pgk-1, Probable phosphoglycerate kinase in Caenorhabditis elegans

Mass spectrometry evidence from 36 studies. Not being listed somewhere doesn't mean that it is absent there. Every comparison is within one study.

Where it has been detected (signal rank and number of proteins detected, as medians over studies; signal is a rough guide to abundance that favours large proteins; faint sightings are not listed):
• dauer larva | rank 40 of 3100 (1 study)
• larva | rank 93 of 3300 (1 study)
• whole animal | rank 160 of 4700 (4 studies, 64 to 220)
• whole body | rank 230 of 4700 (11 studies, middle half 120 to 260)
• whole organism | rank 220 of 3800 (7 studies, 94 to 340)
• L4 larva | rank 230 of 3800 (2 studies, 160 to 300)
• embryo | rank 170 of 1900 (1 study)
• young adult | rank 220 of 3000 (4 studies, 180 to 290)
• gonad | rank 230 of 2500 (1 study)
• whole body (Caenorhabditis elegans with Salmonella enterica) | rank 84 of 320 (1 study)
• gravid adult | rank 310 of 3400 (1 study)
• whole worm | rank 230 of 1400 (1 study)
• germline | rank 210 of 720 (1 study)
• intestine | rank 440 of 2100 (1 study)
• adult worm | rank 470 of 2100 (1 study)

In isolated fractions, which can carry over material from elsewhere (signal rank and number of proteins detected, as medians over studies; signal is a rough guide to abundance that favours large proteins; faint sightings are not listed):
• whole-animal lysate, soluble fraction | rank 43 of 4000 (1 study)
• whole-animal lysate, insoluble fraction | rank 180 of 2700 (1 study)
• whole animal, insoluble fraction | rank 220 of 3900 (1 study)
• larva, soluble fraction | rank 120 of 790 (1 study)
• whole animal, polysomes | rank 310 of 2900 (1 study)
• L4 larva, mitochondria | rank 900 of 5900 (1 study)

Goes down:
• insoluble protein aggregates from Caenorhabditis elegans | day 6 vs day 0, wild type | 2.3-fold (n=3)
• insoluble fraction of lysate from non-synchronized hsp-17 deletion Caenorhabditis elegans heated at 37 °C | added Sip1 vs no added chaperone | 1.5-fold (n=4)

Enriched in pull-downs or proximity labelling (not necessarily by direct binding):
• immunoprecipitates from wild-type Caenorhabditis elegans at day 5 of adulthood | anti-Lys48-linked polyubiquitin IP vs anti-FLAG control IP | 3.3-fold (n=3)